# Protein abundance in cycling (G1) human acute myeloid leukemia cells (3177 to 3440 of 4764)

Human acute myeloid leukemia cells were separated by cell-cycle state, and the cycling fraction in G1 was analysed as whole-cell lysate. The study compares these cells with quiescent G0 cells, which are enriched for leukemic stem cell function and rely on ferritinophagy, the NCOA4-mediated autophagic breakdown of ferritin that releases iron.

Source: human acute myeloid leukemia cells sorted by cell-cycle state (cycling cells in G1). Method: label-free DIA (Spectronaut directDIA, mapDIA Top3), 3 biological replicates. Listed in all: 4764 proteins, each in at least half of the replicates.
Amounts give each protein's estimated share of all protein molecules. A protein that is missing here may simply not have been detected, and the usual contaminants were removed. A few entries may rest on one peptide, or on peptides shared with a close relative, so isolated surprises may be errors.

INTS4 (Integrator complex subunit 4) [Q96HW7]: 26 ppm; BORCS6 (BLOC-1-related complex subunit 6) [Q96GS4]: 26 ppm; LRRC57 (Leucine-rich repeat-containing protein 57) [Q8N9N7]: 26 ppm; STX5 (Syntaxin-5) [Q13190]: 26 ppm; ALKBH5 (RNA demethylase ALKBH5) [Q6P6C2]: 26 ppm; PHAX (Phosphorylated adapter RNA export protein) [Q9H814]: 26 ppm; MBD1 (Methyl-CpG-binding domain protein 1) [Q9UIS9]: 26 ppm; PRPF38B (Pre-mRNA-splicing factor 38B) [Q5VTL8]: 26 ppm; NCAPH (Condensin complex subunit 2) [Q15003]: 26 ppm; NBEAL2 (Neurobeachin-like protein 2) [Q6ZNJ1]: 26 ppm; SMARCAL1 (SWI/SNF-related matrix-associated actin-dependent regulator of chromatin subfamily A-like protein 1) [Q9NZC9]: 26 ppm; ERBIN (Erbin) [Q96RT1]: 26 ppm; BPTF (Nucleosome-remodeling factor subunit BPTF) [Q12830]: 26 ppm; BCKDHB (2-oxoisovalerate dehydrogenase subunit beta, mitochondrial) [P21953]: 26 ppm; GOLGA2 (Golgin subfamily A member 2) [Q08379]: 26 ppm; RFX5 (DNA-binding protein RFX5) [P48382]: 26 ppm.
CD109 (CD109 antigen) [Q6YHK3]: 26 ppm; PTPRCAP (Protein tyrosine phosphatase receptor type C-associated protein) [Q14761]: 26 ppm; MMAB (Corrinoid adenosyltransferase MMAB) [Q96EY8]: 26 ppm; CWC22 (Pre-mRNA-splicing factor CWC22 homolog) [Q9HCG8]: 26 ppm; TOE1 (Target of EGR1 protein 1) [Q96GM8]: 26 ppm; MEAF6 (Chromatin modification-related protein MEAF6) [Q9HAF1]: 26 ppm; ATG4B (Cysteine protease ATG4B) [Q9Y4P1]: 26 ppm; ORC2 (Origin recognition complex subunit 2) [Q13416]: 26 ppm; LYSMD2 (LysM and putative peptidoglycan-binding domain-containing protein 2) [Q8IV50]: 26 ppm; PAM16 (Mitochondrial import inner membrane translocase subunit TIM16) [Q9Y3D7]: 26 ppm; NDE1 (Nuclear distribution protein nudE homolog 1) [Q9NXR1]: 26 ppm; NUP58 (Nucleoporin p58/p45) [Q9BVL2]: 26 ppm; STX4 (Syntaxin-4) [Q12846]: 25 ppm; LSG1 (Large subunit GTPase 1 homolog) [Q9H089]: 25 ppm; MRPS16 (Small ribosomal subunit protein bS16m) [Q9Y3D3]: 25 ppm; MED15 (Mediator of RNA polymerase II transcription subunit 15) [Q96RN5]: 25 ppm.
ACOT11 (Acyl-coenzyme A thioesterase 11) [Q8WXI4]: 25 ppm; MRPL3 (Large ribosomal subunit protein uL3m) [P09001]: 25 ppm; MRPL27 (Large ribosomal subunit protein bL27m) [Q9P0M9]: 25 ppm; CLCN7 (H(+)/Cl(-) exchange transporter 7) [P51798]: 25 ppm; PGM2L1 (Glucose 1,6-bisphosphate synthase) [Q6PCE3]: 25 ppm; MLH1 (DNA mismatch repair protein Mlh1) [P40692]: 25 ppm; ZMYND8 (MYND-type zinc finger-containing chromatin reader ZMYND8) [Q9ULU4]: 25 ppm; NBAS (NBAS subunit of NRZ tethering complex) [A2RRP1]: 25 ppm; GPN1 (GPN-loop GTPase 1) [Q9HCN4]: 25 ppm; RDH13 (Retinol dehydrogenase 13) [Q8NBN7]: 25 ppm; CRAT (Carnitine O-acetyltransferase) [P43155]: 25 ppm; MEN1 (Menin) [O00255]: 25 ppm; UBE2G1 (Ubiquitin-conjugating enzyme E2 G1) [P62253]: 25 ppm; PSAP (Prosaposin) [P07602]: 25 ppm; FAM50A (Protein FAM50A) [Q14320]: 25 ppm; TXNIP (Thioredoxin-interacting protein) [Q9H3M7]: 25 ppm.
TUBB2A/TUBB2B (Tubulin beta-2A chain) [Q13885]: 25 ppm; ATP1B1 (Sodium/potassium-transporting ATPase subunit beta-1) [P05026]: 25 ppm; PCYOX1L (Prenylcysteine oxidase 1-like) [Q8NBM8]: 25 ppm; UBE4A (Ubiquitin conjugation factor E4 A) [Q14139]: 25 ppm; RTCA (RNA 3'-terminal phosphate cyclase) [O00442]: 25 ppm; DUSP6 (Dual specificity protein phosphatase 6) [Q16828]: 25 ppm; TMEM167A (Protein kish-A) [Q8TBQ9]: 25 ppm; SSH3 (Protein phosphatase Slingshot homolog 3) [Q8TE77]: 25 ppm; USP48 (Ubiquitin carboxyl-terminal hydrolase 48) [Q86UV5]: 25 ppm; GPALPP1 (GPALPP motifs-containing protein 1) [Q8IXQ4]: 25 ppm; INTS7 (Integrator complex subunit 7) [Q9NVH2]: 25 ppm; ANKRD28 (Serine/threonine-protein phosphatase 6 regulatory ankyrin repeat subunit A) [O15084]: 25 ppm; LIMD1 (LIM domain-containing protein 1) [Q9UGP4]: 25 ppm; TRRAP (Transformation/transcription domain-associated protein) [Q9Y4A5]: 25 ppm; SELENOF (Selenoprotein F) [O60613]: 25 ppm; ANAPC1 (Anaphase-promoting complex subunit 1) [Q9H1A4]: 25 ppm.
RAB4A (Ras-related protein Rab-4A) [P20338]: 25 ppm; USP19 (Ubiquitin carboxyl-terminal hydrolase 19) [O94966]: 25 ppm; MRPL20 (Large ribosomal subunit protein bL20m) [Q9BYC9]: 25 ppm; HIKESHI (Protein Hikeshi) [Q53FT3]: 25 ppm; LGALS8 (Galectin-8) [O00214]: 25 ppm; CIAO2A (Cytosolic iron-sulfur assembly component 2A) [Q9H5X1]: 25 ppm; ANKHD1 (Ankyrin repeat and KH domain-containing protein 1) [Q8IWZ3]: 25 ppm; MORF4L1 (Mortality factor 4-like protein 1) [Q9UBU8]: 25 ppm; RSF1 (Remodeling and spacing factor 1) [Q96T23]: 25 ppm; EEA1 (Early endosome antigen 1) [Q15075]: 25 ppm; VPS35L (VPS35 endosomal protein-sorting factor-like) [Q7Z3J2]: 25 ppm; PSPH (Phosphoserine phosphatase) [P78330]: 25 ppm; SLC7A5 (Large neutral amino acids transporter small subunit 1) [Q01650]: 25 ppm; DOCK1 (Dedicator of cytokinesis protein 1) [Q14185]: 25 ppm; CUSTOS (Protein CUSTOS) [Q96C57]: 25 ppm; PUM3 (Pumilio homolog 3) [Q15397]: 25 ppm.
SCML2 (Sex comb on midleg-like protein 2) [Q9UQR0]: 24 ppm; FNBP4 (Formin-binding protein 4) [Q8N3X1]: 24 ppm; MRPL48 (Large ribosomal subunit protein mL48) [Q96GC5]: 24 ppm; NAXD (ATP-dependent (S)-NAD(P)H-hydrate dehydratase) [Q8IW45]: 24 ppm; DENND3 (DENN domain-containing protein 3) [A2RUS2]: 24 ppm; CIAO1 (Probable cytosolic iron-sulfur protein assembly protein CIAO1) [O76071]: 24 ppm; ANKRD27 (Ankyrin repeat domain-containing protein 27) [Q96NW4]: 24 ppm; WDR26 (WD repeat-containing protein 26) [Q9H7D7]: 24 ppm; WDR41 (WD repeat-containing protein 41) [Q9HAD4]: 24 ppm; RAB9A (Ras-related protein Rab-9A) [P51151]: 24 ppm; GRN (Progranulin) [P28799]: 24 ppm; MRPS18B (Small ribosomal subunit protein mS40) [Q9Y676]: 24 ppm; POMP (Proteasome maturation protein) [Q9Y244]: 24 ppm; WDR74 (WD repeat-containing protein 74) [Q6RFH5]: 24 ppm; RWDD4 (RWD domain-containing protein 4) [Q6NW29]: 24 ppm; GSK3A (Glycogen synthase kinase-3 alpha) [P49840]: 24 ppm.
SLC2A3 (Solute carrier family 2, facilitated glucose transporter member 3) [P11169]: 24 ppm; GNPDA2 (Glucosamine-6-phosphate deaminase 2) [Q8TDQ7]: 24 ppm; EHHADH (Peroxisomal bifunctional enzyme) [Q08426]: 24 ppm; GBA1 (Lysosomal acid glucosylceramidase) [P04062]: 24 ppm; EIF2AK4 (eIF-2-alpha kinase GCN2) [Q9P2K8]: 24 ppm; CTDSPL2 (CTD small phosphatase-like protein 2) [Q05D32]: 24 ppm; UTRN (Utrophin) [P46939]: 24 ppm; WAC (WW domain-containing adapter protein with coiled-coil) [Q9BTA9]: 24 ppm; CTNND1 (Catenin delta-1) [O60716]: 24 ppm; NTMT1 (N-terminal Xaa-Pro-Lys N-methyltransferase 1) [Q9BV86]: 24 ppm; TAP2 (Antigen peptide transporter 2) [Q03519]: 24 ppm; SPECC1 (Cytospin-B) [Q5M775]: 24 ppm; RIOX1 (Ribosomal oxygenase 1) [Q9H6W3]: 24 ppm; RNF214 (RING finger protein 214) [Q8ND24]: 24 ppm; TOR1A (Torsin-1A) [O14656]: 24 ppm; TBC1D10B (TBC1 domain family member 10B) [Q4KMP7]: 24 ppm.
ZFP91 (E3 ubiquitin-protein ligase ZFP91) [Q96JP5]: 24 ppm; GOLT1B (Vesicle transport protein GOT1B) [Q9Y3E0]: 24 ppm; MAIP1 (m-AAA protease-interacting protein 1, mitochondrial) [Q8WWC4]: 24 ppm; H1-0 (Histone H1.0) [P07305]: 24 ppm; POLR1D (DNA-directed RNA polymerases I and III subunit RPAC2) [P0DPB6]: 24 ppm; MAK16 (Protein MAK16 homolog) [Q9BXY0]: 24 ppm; BRD8 (Bromodomain-containing protein 8) [Q9H0E9]: 24 ppm; MCM3AP (Germinal-center associated nuclear protein) [O60318]: 24 ppm; SPI1 (Transcription factor PU.1) [P17947]: 24 ppm; RPF2 (Ribosome production factor 2 homolog) [Q9H7B2]: 24 ppm; NUCB1 (Nucleobindin-1) [Q02818]: 24 ppm; SBF1 (Myotubularin-related protein 5) [O95248]: 24 ppm; CHD1 (Chromodomain-helicase-DNA-binding protein 1) [O14646]: 24 ppm; MKI67 (Proliferation marker protein Ki-67) [P46013]: 24 ppm; NPTN (Neuroplastin) [Q9Y639]: 24 ppm; AHDC1 (Transcription factor Gibbin) [Q5TGY3]: 24 ppm.
SRPK1 (SRSF protein kinase 1) [Q96SB4]: 24 ppm; OPA3 (Optic atrophy 3 protein) [Q9H6K4]: 24 ppm; TMX2 (Thioredoxin-related transmembrane protein 2) [Q9Y320]: 24 ppm; COMMD7 (COMM domain-containing protein 7) [Q86VX2]: 24 ppm; GSE1 (Genetic suppressor element 1) [Q14687]: 24 ppm; ABR (Active breakpoint cluster region-related protein) [Q12979]: 24 ppm; ROMO1 (Reactive oxygen species modulator 1) [P60602]: 23 ppm; BRAT1 (Integrator complex assembly factor BRAT1) [Q6PJG6]: 23 ppm; AGO2 (Protein argonaute-2) [Q9UKV8]: 23 ppm; COMMD10 (COMM domain-containing protein 10) [Q9Y6G5]: 23 ppm; TRMT5 (tRNA (guanine(37)-N(1))-methyltransferase) [Q32P41]: 23 ppm; GET1 (Guided entry of tail-anchored proteins factor 1) [O00258]: 23 ppm; FLYWCH2 (FLYWCH family member 2) [Q96CP2]: 23 ppm; TTC5 (Tetratricopeptide repeat protein 5) [Q8N0Z6]: 23 ppm; INTS14 (Integrator complex subunit 14) [Q96SY0]: 23 ppm; PUM2 (Pumilio homolog 2) [Q8TB72]: 23 ppm.
CRTC1 (CREB-regulated transcription coactivator 1) [Q6UUV9]: 23 ppm; RNF31 (E3 ubiquitin-protein ligase RNF31) [Q96EP0]: 23 ppm; CUX1 (Homeobox protein cut-like 1) [P39880]: 23 ppm; CERT1 (Ceramide transfer protein) [Q9Y5P4]: 23 ppm; DSCC1 (Sister chromatid cohesion protein DCC1) [Q9BVC3]: 23 ppm; NEDD1 (Protein NEDD1) [Q8NHV4]: 23 ppm; STK38 (Serine/threonine-protein kinase 38) [Q15208]: 23 ppm; MIA2 (Melanoma inhibitory activity protein 2) [Q96PC5]: 23 ppm; VPS33A (Vacuolar protein sorting-associated protein 33A) [Q96AX1]: 23 ppm; IPO11 (Importin-11) [Q9UI26]: 23 ppm; RREB1 (Ras-responsive element-binding protein 1) [Q92766]: 23 ppm; BCAS3 (BCAS3 microtubule associated cell migration factor) [Q9H6U6]: 23 ppm; MAFF (Transcription factor MafF) [Q9ULX9]: 23 ppm; ARMC6 (Armadillo repeat-containing protein 6) [Q6NXE6]: 23 ppm; PCM1 (Pericentriolar material 1 protein) [Q15154]: 23 ppm; SLC27A2 (Long-chain fatty acid transport protein 2) [O14975]: 23 ppm.
PARP14 (Protein mono-ADP-ribosyltransferase PARP14) [Q460N5]: 23 ppm; CENPB (Major centromere autoantigen B) [P07199]: 23 ppm; BAZ2A (Bromodomain adjacent to zinc finger domain protein 2A) [Q9UIF9]: 23 ppm; PSME3IP1 (PSME3-interacting protein) [Q9GZU8]: 23 ppm; Q6ZSR9 (Uncharacterized protein FLJ45252): 23 ppm; NEDD4 (E3 ubiquitin-protein ligase NEDD4) [P46934]: 23 ppm; FAM107B (Protein FAM107B) [Q9H098]: 23 ppm; SLC35B2 (Adenosine 3'-phospho 5'-phosphosulfate transporter 1) [Q8TB61]: 23 ppm; SERPINB10 (Serpin B10) [P48595]: 23 ppm; DCTN6 (Dynactin subunit 6) [O00399]: 23 ppm; AFTPH (Aftiphilin) [Q6ULP2]: 23 ppm; HMGN1 (Non-histone chromosomal protein HMG-14) [P05114]: 23 ppm; CHD8 (Chromodomain-helicase-DNA-binding protein 8) [Q9HCK8]: 23 ppm; PLXNB2 (Plexin-B2) [O15031]: 23 ppm; KDM3A (Lysine-specific demethylase 3A) [Q9Y4C1]: 23 ppm; SIRT5 (NAD-dependent protein deacylase sirtuin-5, mitochondrial) [Q9NXA8]: 23 ppm.
SFXN2 (Sideroflexin-2) [Q96NB2]: 23 ppm; ARMCX3 (Armadillo repeat-containing X-linked protein 3) [Q9UH62]: 23 ppm; TAF9B (Transcription initiation factor TFIID subunit 9B) [Q9HBM6]: 23 ppm; STARD3NL (STARD3 N-terminal-like protein) [O95772]: 22 ppm; TOMM5 (Mitochondrial import receptor subunit TOM5 homolog) [Q8N4H5]: 22 ppm; GLTP (Glycolipid transfer protein) [Q9NZD2]: 22 ppm; SETD1A (Histone-lysine N-methyltransferase SETD1A) [O15047]: 22 ppm; ARIH1 (E3 ubiquitin-protein ligase ARIH1) [Q9Y4X5]: 22 ppm; MRPL18 (Large ribosomal subunit protein uL18m) [Q9H0U6]: 22 ppm; DUS3L (tRNA-dihydrouridine(47) synthase [NAD(P)(+)]-like) [Q96G46]: 22 ppm; POR (NADPH--cytochrome P450 reductase) [P16435]: 22 ppm; MRPL43 (Large ribosomal subunit protein mL43) [Q8N983]: 22 ppm; PAN2 (PAN2-PAN3 deadenylation complex catalytic subunit PAN2) [Q504Q3]: 22 ppm; CDK12 (Cyclin-dependent kinase 12) [Q9NYV4]: 22 ppm; ARHGAP27 (Rho GTPase-activating protein 27) [Q6ZUM4]: 22 ppm; OSBPL9 (Oxysterol-binding protein-related protein 9) [Q96SU4]: 22 ppm.
PNPLA6 (Patatin-like phospholipase domain-containing protein 6) [Q8IY17]: 22 ppm; PURB (Transcriptional regulator protein Pur-beta) [Q96QR8]: 22 ppm; NDUFAF3 (NADH dehydrogenase [ubiquinone] 1 alpha subcomplex assembly factor 3) [Q9BU61]: 22 ppm; HERC4 (Probable E3 ubiquitin-protein ligase HERC4) [Q5GLZ8]: 22 ppm; RAMAC (RNA guanine-N7 methyltransferase activating subunit) [Q9BTL3]: 22 ppm; PGM3 (Phosphoacetylglucosamine mutase) [O95394]: 22 ppm; QNG1 (Queuosine 5'-phosphate N-glycosylase/hydrolase) [Q5T6V5]: 22 ppm; MYO9B (Unconventional myosin-IXb) [Q13459]: 22 ppm; LRMDA (Leucine-rich melanocyte differentiation-associated protein) [Q9H2I8]: 22 ppm; CABIN1 (Calcineurin-binding protein cabin-1) [Q9Y6J0]: 22 ppm; MTM1 (Myotubularin) [Q13496]: 22 ppm; PTPRA (Receptor-type tyrosine-protein phosphatase alpha) [P18433]: 22 ppm; POLR3C (DNA-directed RNA polymerase III subunit RPC3) [Q9BUI4]: 22 ppm; PCYT2 (Ethanolamine-phosphate cytidylyltransferase) [Q99447]: 22 ppm; ZZEF1 (Zinc finger ZZ-type and EF-hand domain-containing protein 1) [O43149]: 22 ppm; MARK2 (Serine/threonine-protein kinase MARK2) [Q7KZI7]: 22 ppm.
SAMD1 (Sterile alpha motif domain-containing protein 1) [Q6SPF0]: 22 ppm; TFIP11 (Tuftelin-interacting protein 11) [Q9UBB9]: 22 ppm; USP34 (Ubiquitin carboxyl-terminal hydrolase 34) [Q70CQ2]: 22 ppm; AFG2A (ATPase family gene 2 protein homolog A) [Q8NB90]: 22 ppm; CEP41 (Centrosomal protein of 41 kDa) [Q9BYV8]: 22 ppm; TASOR (Protein TASOR) [Q9UK61]: 22 ppm; HEATR3 (HEAT repeat-containing protein 3) [Q7Z4Q2]: 22 ppm; CLC (Galectin-10) [Q05315]: 21 ppm; JAGN1 (Protein jagunal homolog 1) [Q8N5M9]: 21 ppm; SAR1B (Small COPII coat GTPase SAR1B) [Q9Y6B6]: 21 ppm; CREG1 (Protein CREG1) [O75629]: 21 ppm; MAP7 (Ensconsin) [Q14244]: 21 ppm; MRPL2 (Large ribosomal subunit protein uL2m) [Q5T653]: 21 ppm; RIGI (Antiviral innate immune response receptor RIG-I) [O95786]: 21 ppm; COX20 (Cytochrome c oxidase assembly protein COX20, mitochondrial) [Q5RI15]: 21 ppm; ZNF622 (Cytoplasmic 60S subunit biogenesis factor ZNF622) [Q969S3]: 21 ppm.
OTUD6B (Deubiquitinase OTUD6B) [Q8N6M0]: 21 ppm; IMPACT (Protein IMPACT) [Q9P2X3]: 21 ppm; UHRF2 (E3 ubiquitin-protein ligase UHRF2) [Q96PU4]: 21 ppm; SMYD5 (Protein-lysine N-trimethyltransferase SMYD5) [Q6GMV2]: 21 ppm; CPQ (Carboxypeptidase Q) [Q9Y646]: 21 ppm; RGS10 (Regulator of G-protein signaling 10) [O43665]: 21 ppm; MRRF (Ribosome-recycling factor, mitochondrial) [Q96E11]: 21 ppm; SEC24A (Protein transport protein Sec24A) [O95486]: 21 ppm; ZMIZ1 (Zinc finger MIZ domain-containing protein 1) [Q9ULJ6]: 21 ppm; PHF3 (PHD finger protein 3) [Q92576]: 21 ppm; PGGT1B (Geranylgeranyl transferase type-1 subunit beta) [P53609]: 21 ppm; CASP2 (Caspase-2) [P42575]: 21 ppm; POLR1F (DNA-directed RNA polymerase I subunit RPA43) [Q3B726]: 21 ppm; FAHD1 (Oxaloacetate tautomerase FAHD1, mitochondrial) [Q6P587]: 21 ppm; COMMD2 (COMM domain-containing protein 2) [Q86X83]: 21 ppm; YIF1B (Protein YIF1B) [Q5BJH7]: 21 ppm.
PHIP (PH-interacting protein) [Q8WWQ0]: 21 ppm; INTS5 (Integrator complex subunit 5) [Q6P9B9]: 21 ppm; GTPBP6 (Putative GTP-binding protein 6) [O43824]: 21 ppm; TAB1 (TGF-beta-activated kinase 1 and MAP3K7-binding protein 1) [Q15750]: 21 ppm; BLOC1S4 (Biogenesis of lysosome-related organelles complex 1 subunit 4) [Q9NUP1]: 21 ppm; FHL3 (Four and a half LIM domains protein 3) [Q13643]: 21 ppm; RBM7 (RNA-binding protein 7) [Q9Y580]: 21 ppm; BOD1L1 (Biorientation of chromosomes in cell division protein 1-like 1) [Q8NFC6]: 21 ppm; STUB1 (E3 ubiquitin-protein ligase CHIP) [Q9UNE7]: 21 ppm; DHFR (Dihydrofolate reductase) [P00374]: 21 ppm; GNPAT (Dihydroxyacetone phosphate acyltransferase) [O15228]: 21 ppm; TANGO2 (Transport and Golgi organization protein 2 homolog) [Q6ICL3]: 21 ppm; BUD23 (18S rRNA (guanine-N(7))-methyltransferase) [O43709]: 21 ppm; TMEM209 (Transmembrane protein 209) [Q96SK2]: 21 ppm; DDX52 (Probable ATP-dependent RNA helicase DDX52) [Q9Y2R4]: 21 ppm; TRIM56 (E3 ubiquitin-protein ligase TRIM56) [Q9BRZ2]: 21 ppm.
MRPS30 (Large ribosomal subunit protein mL65) [Q9NP92]: 21 ppm; PLD3 (5'-3' exonuclease PLD3) [Q8IV08]: 21 ppm; LSM14B (Protein LSM14 homolog B) [Q9BX40]: 21 ppm; GID8 (Glucose-induced degradation protein 8 homolog) [Q9NWU2]: 21 ppm; VKORC1L1 (Vitamin K epoxide reductase complex subunit 1-like protein 1) [Q8N0U8]: 21 ppm; POLA1 (DNA polymerase alpha catalytic subunit) [P09884]: 21 ppm; DCAKD (Dephospho-CoA kinase domain-containing protein) [Q8WVC6]: 21 ppm; SPIN1 (Spindlin-1) [Q9Y657]: 21 ppm.